# Proteome of neonatal rat cardiomyocyte and stellate sympathetic neuron co-cultures (1 to 274 of 2473)

Ventricular cardiomyocytes from neonatal rats were grown as confluent monolayers together with sympathetic neurons taken from the stellate ganglia, which supply the heart's sympathetic innervation. Such co-cultures serve as an in vitro model of how neurons releasing noradrenaline affect the electrical wave dynamics of heart tissue. Whole-cell lysates were digested in gel and proteins were identified by label-free tandem mass spectrometry.

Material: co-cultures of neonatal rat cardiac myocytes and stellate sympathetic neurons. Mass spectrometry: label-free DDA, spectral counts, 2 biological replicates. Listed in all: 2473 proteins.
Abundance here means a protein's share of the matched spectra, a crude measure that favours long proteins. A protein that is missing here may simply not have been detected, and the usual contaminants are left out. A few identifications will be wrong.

1. Ttn | 2.5%
2. Myh7 | 1.4%
3. Ahnak | 0.77%
4. Flna | 0.73%
5. Plec | 0.67%
6. Sptan1 | 0.61%
7. Dync1h1 | 0.6%
8. Sptbn1 | 0.59%
9. Myh9 | 0.58%
10. Actb | 0.56%
11. Vim | 0.49%
12. Tln1 | 0.47%
13. Hspg2 | 0.43%
14. Cltc | 0.39%
15. Hsp90b1 | 0.39%
16. Atp5f1b | 0.38%
17. Hspa5 | 0.37%
18. Fn1 | 0.36%
19. Actn4 | 0.35%
20. Vcl | 0.33%
21. Acta2 | 0.33%
22. Atp5f1a | 0.33%
23. rCG_23609 | 0.32%
24. Col6a3 | 0.32%
25. Pkm | 0.31%
26. Flnc | 0.31%
27. Slc25a4 | 0.3%
28. Hspd1 | 0.3%
29. Mybpc3 | 0.29%
30. Hsp90ab1 | 0.29%
31. Atp2a2 | 0.29%
32. Tubb5 | 0.29%
33. Aco2 | 0.28%
34. Myh10 | 0.28%
35. Eno1 | 0.27%
36. Pdia3 | 0.26%
37. Eef2 | 0.26%
38. Flnb | 0.26%
39. Vcp | 0.26%
40. Hspa8 | 0.25%
41. Serpinh1 | 0.25%
42. Rrbp1 | 0.25%
43. P4hb | 0.25%
44. Tuba1a | 0.24%
45. Lmna | 0.24%
46. rCG_33456 | 0.24%
47. Hspa9 | 0.24%
48. Msn | 0.23%
49. Iqgap1 | 0.23%
50. Atp1a1 | 0.23%
51. Ganab | 0.23%
52. Nnt | 0.22%
53. Eprs1 | 0.22%
54. Col1a1 | 0.22%
55. Fbn1 | 0.22%
56. Calr | 0.22%
57. Aldoa | 0.22%
58. Gapdh | 0.22%
59. Actn2 | 0.21%
60. Ogdh | 0.21%
61. Pgk1 | 0.21%
62. Actn1 | 0.2%
63. Lrp1 | 0.2%
64. Hadha | 0.2%
65. Des | 0.2%
66. Myof | 0.2%
67. Ldha | 0.2%
68. Eef1a1 | 0.19%
69. Thbs1 | 0.19%
70. Igf2r | 0.19%
71. Hk1 | 0.19%
72. Idh2 | 0.18%
73. Eif3a | 0.18%
74. Canx | 0.18%
75. Sdha | 0.18%
76. Cald1 | 0.17%
77. Pdia4 | 0.17%
78. Hsp90aa1 | 0.17%
79. Hyou1 | 0.17%
80. Immt | 0.16%
81. Mdh2 | 0.16%
82. Hdlbp | 0.16%
83. Lrpprc | 0.16%
84. Uba1 | 0.16%
85. Cand1 | 0.16%
86. Tkt | 0.15%
87. Plod2 | 0.15%
88. P4ha1 | 0.15%
89. Anxa2 | 0.15%
90. Ctnna1 | 0.15%
91. Tpm1 | 0.15%
92. Gcn1 | 0.15%
93. Sec31a | 0.15%
94. Ap2b1 | 0.15%
95. Map1b | 0.15%
96. Ipo5 | 0.14%
97. Cct2 | 0.14%
98. Myl2 | 0.14%
99. Anxa1 | 0.14%
100. Uggt1 | 0.14%
101. Gdi2 | 0.14%
102. Dpysl2 | 0.14%
103. Map4 | 0.14%
104. Myom1 | 0.14%
105. Pygm | 0.14%
106. Copa | 0.14%
107. Kpnb1 | 0.14%
108. Col3a1 | 0.13%
109. Ryr2 | 0.13%
110. Eef1g | 0.13%
111. Ckap4 | 0.13%
112. Esyt1 | 0.13%
113. Ndufs1 | 0.13%
114. Gpi | 0.13%
115. Aars1 | 0.13%
116. Mybbp1a | 0.13%
117. Hnrnpm | 0.13%
118. Pfkp | 0.13%
119. Hadhb | 0.13%
120. Got2 | 0.13%
121. Cct7 | 0.12%
122. Rpn1 | 0.12%
123. Col1a2 | 0.12%
124. Lonp1 | 0.12%
125. Hnrnpu | 0.12%
126. Obscn | 0.12%
127. Fasn | 0.12%
128. Snd1 | 0.12%
129. Lamb1 | 0.12%
130. Jup | 0.12%
131. Ap2a2 | 0.12%
132. Hspa4 | 0.12%
133. Ywhae | 0.12%
134. Copg1 | 0.12%
135. Ptgis | 0.12%
136. Tagln2 | 0.12%
137. Cct3 | 0.12%
138. Sorbs2 | 0.12%
139. Glud1 | 0.12%
140. Cct8 | 0.12%
141. Copb1 | 0.12%
142. Psmd2 | 0.12%
143. Hnrnpa2b1 | 0.12%
144. Uqcrc1 | 0.12%
145. Kif5b | 0.11%
146. Histone H2B type 1 (Q00715) | 0.11%
147. Rtn4 | 0.11%
148. Dpysl3 | 0.11%
149. Lmnb1 | 0.11%
150. Uqcrc2 | 0.11%
151. Tagln | 0.11%
152. Stip1 | 0.11%
153. Glg1 | 0.11%
154. Ddx5 | 0.11%
155. Col6a1 | 0.11%
156. Vps35 | 0.11%
157. Eif4a1 | 0.11%
158. Cavin1 | 0.11%
159. Hk2 | 0.11%
160. Lamc1 | 0.11%
161. Pdcd6ip | 0.11%
162. Acadl | 0.11%
163. Atic | 0.11%
164. Ncl | 0.11%
165. Acsl1 | 0.11%
166. Cfl1 | 0.11%
167. Rps27a | 0.11%
168. Etfdh | 0.11%
169. Hnrnpk | 0.11%
170. Tcp1 | 0.11%
171. Acadvl | 0.11%
172. Pgam1 | 0.11%
173. Tgm2 | 0.11%
174. Pls3 | 0.11%
175. Wdr1 | 0.11%
176. Hspa1b | 0.11%
177. Dld | 0.11%
178. Iars1 | 0.1%
179. Vat1 | 0.1%
180. Slc25a3 | 0.1%
181. Pdlim5 | 0.1%
182. Rpl4 | 0.1%
183. Vdac1 | 0.1%
184. Ehd2 | 0.1%
185. Itgb1 | 0.1%
186. Acat1 | 0.1%
187. Emilin1 | 0.1%
188. Lama5 | 0.1%
189. Eif4g1 | 0.1%
190. Gnai2 | 0.1%
191. Prpf8 | 0.1%
192. Ncam1 | 0.1%
193. Cct4 | 0.1%
194. Prdx1 | 0.1%
195. Xpo1 | 0.1%
196. Fh | 0.1%
197. Aldh2 | 0.099%
198. Rpl3 | 0.099%
199. Tnnt2 | 0.099%
200. Tpi1 | 0.098%
201. LOC120096281 | 0.098%
202. Ppp2r1a | 0.098%
203. Gda | 0.098%
204. Cct5 | 0.098%
205. Epb41l2 | 0.097%
206. Npm1 | 0.097%
207. H4c2 | 0.097%
208. Tufm | 0.096%
209. Snrnp200 | 0.095%
210. Anxa5 | 0.095%
211. Tns1 | 0.095%
212. Npepps | 0.095%
213. Enpp3 | 0.094%
214. Myh11 | 0.094%
215. Myo1c | 0.094%
216. Srl | 0.094%
217. Septin7 | 0.093%
218. Capn2 | 0.093%
219. Slc25a13 | 0.093%
220. Myl3 | 0.093%
221. Nebl | 0.093%
222. Dmd | 0.092%
223. Cct6a | 0.091%
224. P4ha2 | 0.091%
225. Nars1 | 0.09%
226. Tpm4 | 0.09%
227. Vars1 | 0.09%
228. Sf3b1 | 0.09%
229. Pfkl | 0.09%
230. Pdia6 | 0.09%
231. Mfge8 | 0.089%
232. Cspg4 | 0.089%
233. Oxct1 | 0.089%
234. Ddx3x | 0.089%
235. Rps4x | 0.089%
236. Rpn2 | 0.089%
237. Lama2 | 0.088%
238. Myom2 | 0.088%
239. Nme2 | 0.088%
240. Ywhaz | 0.088%
241. Ktn1 | 0.088%
242. Ndufv1 | 0.087%
243. Niban1 | 0.087%
244. Ctnnd1 | 0.086%
245. Trim28 | 0.086%
246. Lamb2 | 0.086%
247. Hsph1 | 0.085%
248. C4 | 0.085%
249. Rps3 | 0.085%
250. Ldhb | 0.085%
251. Psmd1 | 0.084%
252. Rab1A | 0.084%
253. Lars1 | 0.084%
254. Ctsd | 0.084%
255. Eif3c | 0.084%
256. Cap1 | 0.084%
257. Septin11 | 0.083%
258. Dysf | 0.083%
259. G6pdx | 0.083%
260. Ctsb | 0.083%
261. Pyruvate dehydrogenase E1 component subunit alpha (A0ABK0LJR0) | 0.082%
262. Rpl6 | 0.082%
263. Rps3a | 0.082%
264. Ldb3 | 0.081%
265. rCG_42519 | 0.081%
266. Sfpq | 0.081%
267. Ugdh | 0.081%
268. Pitrm1 | 0.08%
269. Phb2 | 0.08%
270. Ptbp1 | 0.08%
271. Tpp2 | 0.08%
272. Bgn | 0.08%
273. Cat | 0.08%
274. Pygb | 0.079%

Sarcomeric and cardiac calcium-handling proteins rank high, including titin, the beta and alpha cardiac myosin heavy chains, cardiac myosin-binding protein C and SERCA2. Fibronectin, collagen VI, perlecan, vimentin and smooth-muscle actin are also prominent, pointing to fibroblasts and other non-myocyte cells in the primary preparation. Values are each protein's share of all spectra in the sample, not absolute amounts. Counting spectra favours long proteins, which partly explains why giants such as titin, AHNAK, plectin and dynein heavy chain sit near the top.